Mus musculus Pask, PAS domain-containing serine/threonine-protein kinase

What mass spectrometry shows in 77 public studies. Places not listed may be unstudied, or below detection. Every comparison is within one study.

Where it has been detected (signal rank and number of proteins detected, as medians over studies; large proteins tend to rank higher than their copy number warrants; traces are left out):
- round spermatids: #620 of 6100 (2 studies, 420 to 820)
- MH22a cells: #1100 of 6300 (1 study)
- testis: #1100 of 5500 (8 studies, middle half 630 to 1600)
- somites: #1300 of 7500 (1 study)
- posterior presomitic mesoderm: #1300 of 7400 (1 study)
- anterior presomitic mesoderm: #1300 of 7500 (1 study)
- spermatogonia: #1400 of 7300 (1 study)
- bone marrow inflammatory monocytes: #1400 of 6700 (1 study)
- femur: #1500 of 6200 (1 study)
- calvaria: #1300 of 4600 (1 study)
- spermatocytes: #1600 of 7000 (1 study)
- B cells: #1700 of 7500 (1 study)
- forearm bone: #1700 of 6400 (1 study)
- pelvis: #1800 of 6100 (1 study)
- reticulocytes: #1000 of 2000 (1 study)
- retinal progenitor cells: #1600 of 4700 (1 study)
- embryo head: #2700 of 7400 (1 study)
- head: #2700 of 5800 (1 study)
- embryonic stem cells: #2700 of 5700 (11 studies, middle half 2200 to 3600)
- mini-oocytes: #3000 of 6000 (1 study)
- embryo: #2900 of 5700 (1 study)
- Th2 cells: #3300 of 7200 (2 studies, 2200 to 4400)
- blood progenitor cells: #3600 of 8300 (1 study)
- neocortex: #3000 of 5100 (1 study)
- cytotoxic T cells: #3400 of 6800 (3 studies, 2600 to 3600)
- Th17 cells: #3400 of 6000 (1 study)
- bone marrow pro/pre-B cells: #2800 of 4200 (1 study)
- lymph node T cells: #3800 of 7000 (1 study)
- B16-F10 cells: #4000 of 7400 (1 study)
- MIN6 cells: #4300 of 8300 (1 study)
- T cells: #4000 of 7400 (1 study)
- activated splenocytes: #3400 of 5000 (1 study)
- mIMCD3 cells: #3600 of 5500 (1 study)
- CGR8 cells: #3800 of 6000 (1 study)
- lung adenocarcinoma cells: #3700 of 5500 (1 study)
- AML cells: #3800 of 5600 (1 study)
- Hepa 1-6 cells: #4500 of 7800 (1 study)
- bone marrow-derived macrophages: #4800 of 7800 (1 study)
- NIH-3T3 cells: #4500 of 6800 (1 study)
- muscle stem cells: #4600 of 6900 (1 study)
- fibroblasts: #5100 of 7900 (1 study)
- pluripotent stem cells: #4900 of 7000 (1 study)
- ML-1 cells: #5000 of 7100 (1 study)
- CD8+ T cells: #5100 of 7400 (4 studies, 2800 to 5200)
- IMG microglial cells: #5500 of 8300 (1 study)

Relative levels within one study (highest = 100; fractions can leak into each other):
- fractions of neural stem cells: cytosol 100, whole 54, nucleus 12

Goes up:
- anti-CD40 (40 h) vs naive [B cells purified from lymph nodes of adult C57BL/6 mice]: quantified only in CD40 (n=3)
- anti-CD40 + IL-4 (40 h) vs naive [B cells purified from lymph nodes of adult C57BL/6 mice]: quantified only in CD40 + IL-4 (n=3)
- anti-IgM (40 h) vs naive [B cells purified from lymph nodes of adult C57BL/6 mice]: quantified only in IgM (n=3)
- anti-IgM + anti-CD40 (40 h) vs naive [B cells purified from lymph nodes of adult C57BL/6 mice]: quantified only in IgM + CD40 (n=3); this study has 2 more such comparisons
- CD3/CD28 stimulation for 48 h vs not stimulated, Foxk1 knockout [CD8+ T cells from wild-type mice]: quantified only in KO 48 h (n=4)
- 48 h of epiblast-like cell induction vs untreated [mouse embryonic stem cells (E14TG2a) differentiated towards epiblast-like cells]: 2× (n=4)
- 72 h of epiblast-like cell induction vs untreated [mouse embryonic stem cells (E14TG2a) differentiated towards epiblast-like cells]: 1.8× (n=4)
- epiblast-like stem cells (72 h) vs 2iL ground state [mouse E14Tg2a embryonic stem cells]: 2.1× (n=3)
- 2iL to serum/LIF for 3 days vs 2iL [mouse E14Tg2a embryonic stem cells]: 1.7× (n=3)
- 2iL to serum/LIF for 7 days vs 2iL [mouse E14Tg2a embryonic stem cells]: 1.8× (n=3)
- epiblast-like cells (48 h differentiation) vs naive embryonic stem cells, both wild type [epiblast-like cells differentiated for 48 h from mouse J1 embryonic stem cells vs naive mouse J1 embryonic stem cells cultured in 2i/LIF]: 1.7× (n=3)
- wild-type Citrobacter rodentium infection vs uninfected [intestinal epithelial cells isolated from the colon of mice]: 1.4× (n=2)

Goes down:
- Eif4a1 knockout vs wild type [splenic B cells from Cd23-cre mice activated for 24 h on CD40L-expressing feeder cells with IL-4]: 4.6× (n=3)
- Compound 27 Elovl1 inhibitor (7 days) vs vehicle [membrane fraction of bone marrow cells from INR leukemic mice co-cultured with bone marrow endothelial cells]: 2.4× (n=3)
- CD3/CD28 activation for 24 h vs non-stimulated, empty vector [primary CD4+ T cells from mice transduced with an empty vector]: 1.7× (n=4)
- CD3/CD28 activation for 48 h vs non-stimulated, empty vector [primary CD4+ T cells from mice transduced with an empty vector]: 2× (n=4)
- IL-4 vs untreated [cultured primary mouse mast cells]: 1.7× (n=4)
- IgE and IL-4 vs untreated [cultured primary mouse mast cells]: 2× (n=4)
- IgE and IL-33 vs untreated [cultured primary mouse mast cells]: 1.7× (n=4)
- IL-4 and IL-33 vs untreated [cultured primary mouse mast cells]: 2.1× (n=4)
- IgE, IL-4 and IL-33 vs untreated [cultured primary mouse mast cells]: 2.6× (n=4)
- E15.5 vs E14 [neocortex lysate of CD-1 mice]: 2.3× (n=3)
- postnatal day 15 vs day 10 [oocytes isolated from mouse ovaries]: 3× (n=6)
- 4 weeks vs 1 week of age [spleen of C57BL/6J mice]: 2.1× (n=10)
- fluvastatin pre-treatment vs none, both LPS + IL-4 in normal medium [splenic B cells from adult C57BL/6J mice]: 5.1× (n=4)
- human aromatase overexpression (AROM+) vs wild type [testis of 11-month-old male mice]: 2.5× (n=3)
- Mov10l1 conditional knockout vs littermate control [testes of adult mice]: 1.6× (n=5)
- NHWD870 (4 mg/kg, 3 weeks) vs untreated [testis of six-week-old male C57 mice]: 1.4× (n=3)

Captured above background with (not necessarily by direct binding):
- BirA*-Roquin-1 pull-down vs BirA* alone [streptavidin pull-downs of BirA*-fusion proximity labeling in mouse embryonic fibroblasts (MEFs)]: 2.6× (n=4)
- BirA*-LSD1 pull-down vs BirA*-NLS, retinoic acid for 24 h [streptavidin pull-downs from mouse embryonic stem cells stably expressing BirA* fusion proteins]: 2.2× (n=4)

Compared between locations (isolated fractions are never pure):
- nucleus vs whole cell input [mouse neural stem cells]: 4.5× lower (n=4)
- nucleus vs cytosol [mouse neural stem cells]: 8.4× lower (n=4)

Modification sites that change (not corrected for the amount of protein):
- S612 phosphorylation (Q8CEE6): HBSS starvation (1 h) vs fed DMEM, in ULK1-re-expressing cells [ULK1/ULK2 double knockout mouse embryonic fibroblasts]: 1.5× higher (n=5)
- S612 phosphorylation (Q8CEE6): human ULK1 re-expression vs vector control, both starved in HBSS [ULK1/ULK2 double knockout mouse embryonic fibroblasts]: 5.9× higher (n=5)